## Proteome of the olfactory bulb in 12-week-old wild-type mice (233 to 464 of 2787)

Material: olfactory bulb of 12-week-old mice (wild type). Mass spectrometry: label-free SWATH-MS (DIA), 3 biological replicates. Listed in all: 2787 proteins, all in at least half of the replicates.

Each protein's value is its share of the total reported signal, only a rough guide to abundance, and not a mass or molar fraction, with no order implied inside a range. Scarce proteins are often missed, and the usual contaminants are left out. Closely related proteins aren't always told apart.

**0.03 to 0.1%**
gene	accession	name
Aak1	Q3UHJ0	AP2-associated protein kinase 1
Aars1	Q8BGQ7	Alanine--tRNA ligase, cytoplasmic
Acaa2	Q8BWT1	3-ketoacyl-CoA thiolase, mitochondrial
Acadl	A0A0R4J083	Long-chain specific acyl-CoA dehydrogenase, mitochondrial (EC 1.3.8.8)
Acly	Q3V117	ATP-citrate synthase (EC 2.3.3.8) (ATP-citrate (pro-S-)-lyase) (Citrate cleavage enzyme)
Acsbg1	Q99PU5	Long-chain-fatty-acid--CoA ligase ACSBG1
Acsl6	Q91WC3	Long-chain-fatty-acid--CoA ligase 6
Actn2	Q9JI91	Alpha-actinin-2
Actn4	A0A1L1SV25	Alpha-actinin-4
Adh5	P28474	Alcohol dehydrogenase class-3
Ahcy	P50247	Adenosylhomocysteinase
Ahcyl1	Q80SW1	S-adenosylhomocysteine hydrolase-like protein 1
Akr1a1	Q9JII6	Aldo-keto reductase family 1 member A1
Akr1b1	P45376	Aldo-keto reductase family 1 member B1
Aldh1l1	Q8R0Y6	Cytosolic 10-formyltetrahydrofolate dehydrogenase
Aldh6a1	Q9EQ20	Methylmalonate-semialdehyde/malonate-semialdehyde dehydrogenase [acylating], mitochondrial
Aldh7a1	Q9DBF1	Alpha-aminoadipic semialdehyde dehydrogenase
Anp32a	O35381	Acidic leucine-rich nuclear phosphoprotein 32 family member A
Anxa6	P14824	Annexin A6
Ap1b1	O35643	AP-1 complex subunit beta-1
Ap2m1	P84091	AP-2 complex subunit mu
Ap3b2	Q9JME5	AP-3 complex subunit beta-2
Apoa1	Q00623	Apolipoprotein A-I
Arpc1a	Q9R0Q6	Actin-related protein 2/3 complex subunit 1A
Arpc2	Q9CVB6	Actin-related protein 2/3 complex subunit 2
Arpc4	P59999	Actin-related protein 2/3 complex subunit 4
Asrgl1	Q8C0M9	Isoaspartyl peptidase/L-asparaginase
Atic	Q9CWJ9	Bifunctional purine biosynthesis protein ATIC
Atp2a2	O55143	Sarcoplasmic/endoplasmic reticulum calcium ATPase 2
Atp2b1	G5E829	Plasma membrane calcium-transporting ATPase 1
Atp2b4	F7AAP4	Calcium-transporting ATPase (EC 7.2.2.10)
Atp5mg	Q9CPQ8	ATP synthase F(0) complex subunit g, mitochondrial
Atp5pb	Q9CQQ7	ATP synthase peripheral stalk subunit b, mitochondrial
Atp5pf	P97450	ATP synthase peripheral stalk subunit F6, mitochondrial
Atp6v1c1	Q9Z1G3	V-type proton ATPase subunit C 1
Auh	Q9JLZ3	Methylglutaconyl-CoA hydratase, mitochondrial
Bcat1	Q8CBC8	Branched-chain-amino-acid aminotransferase (EC 2.6.1.42)
Bin1	O08539	Myc box-dependent-interacting protein 1
Camk2d	E9Q1T1	Calcium/calmodulin-dependent protein kinase (EC 2.7.11.17)
Canx	P35564	Calnexin
Cap1	P40124	Adenylyl cyclase-associated protein 1
Cap2	Q9CYT6	Adenylyl cyclase-associated protein 2
Capza2	P47754	F-actin-capping protein subunit alpha-2
Cbr1	P48758	Carbonyl reductase [NADPH] 1
Cct4	P80315	T-complex protein 1 subunit delta
Cct5	P80316	T-complex protein 1 subunit epsilon
Cct6a	P80317	T-complex protein 1 subunit zeta
Cct7	P80313	T-complex protein 1 subunit eta
Cisd1	Q91WS0	CDGSH iron-sulfur domain-containing protein 1
Clta	B1AWD9	Clathrin light chain
Cltb	Q6IRU5	Clathrin light chain B
Cndp2	Q9D1A2	Cytosolic non-specific dipeptidase
Col14a1	K3W4R4	Collagen alpha-1(XIV) chain
Cotl1	Q9CQI6	Coactosin-like protein
Cox6c	Q9CPQ1	Cytochrome c oxidase subunit 6C
Ctsd	P18242	Cathepsin D
Cttn	Q60598	Src substrate cortactin
Cyc1	Q9D0M3	Cytochrome c1, heme protein, mitochondrial
Cycs	P62897	Cytochrome c, somatic
Dbn1	Q9QXS6	Drebrin
Ddb1	Q3U1J4	DNA damage-binding protein 1
Ddx1	Q91VR5	ATP-dependent RNA helicase DDX1
Ddx39b	Q9Z1N5	Spliceosome RNA helicase Ddx39b
Dennd1a	Q8K382	DENN domain-containing protein 1A
Dhx9	E9QNN1	RNA helicase (EC 3.6.4.13)
Dlst	Q9D2G2	Dihydrolipoyllysine-residue succinyltransferase component of 2-oxoglutarate dehydrogenase complex, mitochondrial
Dmxl2	Q8BPN8	DmX-like protein 2
Dnajc6	Q80TZ3	Auxilin
Dnm1	A0A0J9YUN4	Dynamin GTPase (EC 3.6.5.5)
Dpysl4	A0A0R4J1N0	Dihydropyrimidinase-related protein 4
Echs1	Q8BH95	Enoyl-CoA hydratase, mitochondrial
Eef1g	Q9D8N0	Elongation factor 1-gamma
Efhd2	Q8C845	EF-hand domain-containing protein D2 (Efhd2 protein)
Eml2	Q7TNG5	Echinoderm microtubule-associated protein-like 2
Epb41l1	E9PV14	Band 4.1-like protein 1
Epb41l2	Q80UE5	Band 4.1-like protein 2 (Epb4.1l2 protein) (Protein 4.1G)
Etfa	Q99LC5	Electron transfer flavoprotein subunit alpha, mitochondrial
Etfb	Q9DCW4	Electron transfer flavoprotein subunit beta
Fga	E9PV24	Fibrinogen alpha chain
Fgb	Q8K0E8	Fibrinogen beta chain
Fkbp1a	P26883	Peptidyl-prolyl cis-trans isomerase FKBP1A
Gad1	P48318	Glutamate decarboxylase 1
Ganab	Q8BHN3	Neutral alpha-glucosidase AB
Gap43	P06837	Neuromodulin
Gars1	Q9CZD3	Glycine--tRNA ligase
Gatd3	Q9D172	Glutamine amidotransferase-like class 1 domain-containing protein 3, mitochondrial
Glo1	Q9CPU0	Lactoylglutathione lyase
Glod4	Q9CPV4	Glyoxalase domain-containing protein 4
Gpd1	P13707	Glycerol-3-phosphate dehydrogenase [NAD(+)], cytoplasmic
Gphn	A0JNY3	Molybdopterin molybdenumtransferase (EC 2.10.1.1)
Gprin1	Q3UNH4	G protein-regulated inducer of neurite outgrowth 1
Gpsm1	Q6IR34	G-protein-signaling modulator 1
Grb2	Q60631	Growth factor receptor-bound protein 2
Gsta4	P24472	Glutathione S-transferase A4
Gstm5	P48774	Glutathione S-transferase Mu 5
H1-5	P43276	Histone H1.5
Hadhb	Q99JY0	Trifunctional enzyme subunit beta, mitochondrial
Hdgf	P51859	Hepatoma-derived growth factor
Hibadh	Q99L13	3-hydroxyisobutyrate dehydrogenase, mitochondrial
Hmgb1	A0A0J9YUZ4	High mobility group protein B1
Hnrnpab	Q80XR6	Heterogeneous nuclear ribonucleoprotein A/B (Hnrpab protein)
Hnrnpm	Q9D0E1	Heterogeneous nuclear ribonucleoprotein M
Hnrnpul2	Q00PI9	Heterogeneous nuclear ribonucleoprotein U-like protein 2
Hpcal4	Q8BGZ1	Hippocalcin-like protein 4
Hprt1	P00493	Hypoxanthine-guanine phosphoribosyltransferase
Hpx	Q91X72	Hemopexin
Hsd17b10	Q99N15	3-hydroxyacyl-CoA dehydrogenase type-2
Hspa1a	Q61696	Heat shock 70 kDa protein 1A
Hspa4l	P48722	Heat shock 70 kDa protein 4L
Hsph1	Q61699	Heat shock protein 105 kDa
Idh1	O88844	Isocitrate dehydrogenase [NADP] cytoplasmic
Idh2	P54071	Isocitrate dehydrogenase [NADP], mitochondrial
Idh3g	P70404	Isocitrate dehydrogenase [NAD] subunit gamma 1, mitochondrial
Immt	Q8CAQ8	MICOS complex subunit Mic60
Impa1	Q924B0	Inositol-1-monophosphatase (EC 3.1.3.25)
Ina	P46660	Alpha-internexin
Ivd	Q9JHI5	Isovaleryl-CoA dehydrogenase, mitochondrial
Kctd12	A0A0R4J2B2	BTB/POZ domain-containing protein KCTD12
Khsrp	A0A3B2WCD8	Far upstream element-binding protein 2
Kif5b	Q61768	Kinesin-1 heavy chain
Lap3	Q9CPY7	Cytosol aminopeptidase
Lasp1	Q61792	LIM and SH3 domain protein 1
Lmna	P48678	Prelamin-A/C
Lmnb1	P14733	Lamin-B1
Lmnb2	P21619	Lamin-B2
Lonp1	Q8CGK3	Lon protease homolog, mitochondrial
Lta4h	P24527	Leukotriene A-4 hydrolase
Macroh2a1	Q9QZQ8	Core histone macro-H2A.1
Map2k1	P31938	Dual specificity mitogen-activated protein kinase kinase 1
Mapk1	P63085	Mitogen-activated protein kinase 1
Marcks	P26645	Myristoylated alanine-rich C-kinase substrate
Mtatp8	P03930	ATP synthase F(0) complex subunit 8
Mtch2	Q791V5	Mitochondrial carrier homolog 2
Myef2	Q8C854	Myelin expression factor 2
Myh10	Q3UH59	Myosin-10
Myh9	Q8VDD5	Myosin-9
Myl6	A0A1W2P7Q9	Myosin light polypeptide 6
Myo5a	D3Z4J3	Unconventional myosin-Va
Napa	Q9DB05	Alpha-soluble NSF attachment protein
Ndrg4	Q8BTG7	Protein NDRG4
Ndufa13	Q9ERS2	NADH dehydrogenase [ubiquinone] 1 alpha subcomplex subunit 13
Ndufa8	Q9DCJ5	NADH dehydrogenase [ubiquinone] 1 alpha subcomplex subunit 8
Ndufb10	Q9DCS9	NADH dehydrogenase [ubiquinone] 1 beta subcomplex subunit 10
Ndufs8	Q8K3J1	NADH dehydrogenase [ubiquinone] iron-sulfur protein 8, mitochondrial
Nefm	A0A0R4J036	160 kDa neurofilament protein (Neurofilament 3) (Neurofilament medium polypeptide) (Neurofilament triplet M protein)
Nono	Q99K48	Non-POU domain-containing octamer-binding protein
Nptn	P97300	Neuroplastin
Oat	P29758	Ornithine aminotransferase, mitochondrial
Opa1	P58281	Dynamin-like GTPase OPA1, mitochondrial
Otub1	D3YWF6	Ubiquitinyl hydrolase 1 (EC 3.4.19.12)
Oxr1	Q4KMM3	Oxidation resistance protein 1
P4hb	P09103	Protein disulfide-isomerase
Pafah1b1	P63005	Platelet-activating factor acetylhydrolase IB subunit beta
Pafah1b2	Q61206	Platelet-activating factor acetylhydrolase IB subunit alpha2
Park7	Q99LX0	Parkinson disease protein 7 homolog
Pcbp1	P60335	Poly(rC)-binding protein 1
Pcbp3	P57722	Poly(rC)-binding protein 3
Pde1a	Q61481	Dual specificity calcium/calmodulin-dependent 3',5'-cyclic nucleotide phosphodiesterase 1A
Pdxp	P60487	Chronophin
Pea15	Q62048	Astrocytic phosphoprotein PEA-15
Pfkl	P12382	ATP-dependent 6-phosphofructokinase, liver type
Pfn2	Q9JJV2	Profilin-2
Pgls	Q9CQ60	6-phosphogluconolactonase
Pgm1	Q9D0F9	Phosphoglucomutase-1
Pgrmc1	O55022	Membrane-associated progesterone receptor component 1
Phgdh	Q61753	D-3-phosphoglycerate dehydrogenase
Pip5k1c	F8WHW6	Phosphatidylinositol 4-phosphate 5-kinase type-1 gamma
Pitpna	P53810	Phosphatidylinositol transfer protein alpha isoform
Plcb1	Q9Z1B3	1-phosphatidylinositol 4,5-bisphosphate phosphodiesterase beta-1
Plxna4	Q80UG2	Plexin-A4
Ppm1e	Q80TL0	Protein phosphatase 1E
Ppp1r7	Q3UM45	Protein phosphatase 1 regulatory subunit 7
Prkca	Q4VA93	Protein kinase C (EC 2.7.11.13)
Psat1	Q99K85	Phosphoserine aminotransferase
Psma2	P49722	Proteasome subunit alpha type-2
Psma4	Q9R1P0	Proteasome subunit alpha type-4
Psma5	Q9Z2U1	Proteasome subunit alpha type-5
Psma6	Q9QUM9	Proteasome subunit alpha type-6
Psma7	Q9Z2U0	Proteasome subunit alpha type-7
Psmb1	O09061	Proteasome subunit beta type-1
Psmb5	O55234	Proteasome subunit beta type-5
Psmc2	P46471	26S proteasome regulatory subunit 7
Psmd2	Q8VDM4	26S proteasome non-ATPase regulatory subunit 2
Pura	P42669	Transcriptional activator protein Pur-alpha
Pygb	Q8CI94	Glycogen phosphorylase, brain form
Pzp	Q61838	Pregnancy zone protein
Qdpr	Q8BVI4	Dihydropteridine reductase
Rab11b	P46638	Ras-related protein Rab-11B
Rab14	Q91V41	Ras-related protein Rab-14
Rab3a	P63011	Ras-related protein Rab-3A
Rab7a	P51150	Ras-related protein Rab-7a
Rplp0	P14869	Large ribosomal subunit protein uL10
Rplp2	P99027	Large ribosomal subunit protein P2
Rps7	P62082	Small ribosomal subunit protein eS7
Rpsa	P14206	Small ribosomal subunit protein uS2
Rtcb	Q99LF4	RNA-splicing ligase RtcB homolog
Sars	Q8C483	Seryl-tRNA synthetase (EC 6.1.1.11) (Seryl-tRNA(Ser/Sec) synthetase)
Scrn1	Q9CZC8	Secernin-1
Septin3	A0A5F8MPL6	Neuronal-specific septin-3
Septin7	E9Q1G8	Septin-7
Serpina3k	A0A0R4J0I1	Serine protease inhibitor A3K
Sfpq	Q8VIJ6	Splicing factor, proline- and glutamine-rich
Sfxn3	Q91V61	Sideroflexin-3
Sirt2	A0A140LHL5	NAD-dependent protein deacetylase (EC 2.3.1.286)
Slc12a5	Q91V14	Solute carrier family 12 member 5
Slc25a11	Q9CR62	Mitochondrial 2-oxoglutarate/malate carrier protein
Slc25a22	Q9D6M3	Mitochondrial glutamate carrier 1
Slc32a1	O35633	Vesicular inhibitory amino acid transporter
Slc3a2	P10852	Amino acid transporter heavy chain SLC3A2
Slc6a11	P31650	Sodium- and chloride-dependent GABA transporter 3
Sncb	Q91ZZ3	Beta-synuclein
Sptbn2	Q68FG2	Spectrin beta chain
Srsf1	H7BX95	Serine/arginine-rich splicing factor 1 (Splicing factor, arginine/serine-rich 1)
Srsf3	P84104	Serine/arginine-rich splicing factor 3
St13	Q99L47	Hsc70-interacting protein
Synj1	F7BQW7	Phosphoinositide 5-phosphatase (EC 3.1.3.36)
Tagln3	Q9R1Q8	Transgelin-3
Taldo1	A0A1B0GR11	Transaldolase (EC 2.2.1.2)
Th	P24529	Tyrosine 3-monooxygenase
Thy1	A0A1L1SUX8	Thy-1 antigen (Thy-1 membrane glycoprotein)
Tppp	Q7TQD2	Tubulin polymerization-promoting protein
Tpt1	P63028	Translationally-controlled tumor protein
Trim28	Q62318	Transcription intermediary factor 1-beta
Tuba8	Q9JJZ2	Tubulin alpha-8 chain
Vamp2	B0QZN5	Synaptobrevin-2 (Vesicle-associated membrane protein 2)
Vat1	Q62465	Synaptic vesicle membrane protein VAT-1 homolog
Vdac3	Q60931	Non-selective voltage-gated ion channel VDAC3
Vps35	Q9EQH3	Vacuolar protein sorting-associated protein 35
Wars1	P32921	Tryptophan--tRNA ligase, cytoplasmic
Wdr1	O88342	WD repeat-containing protein 1
Ywhab	Q9CQV8	14-3-3 protein beta/alpha
Zfr	O88532	Zinc finger RNA-binding protein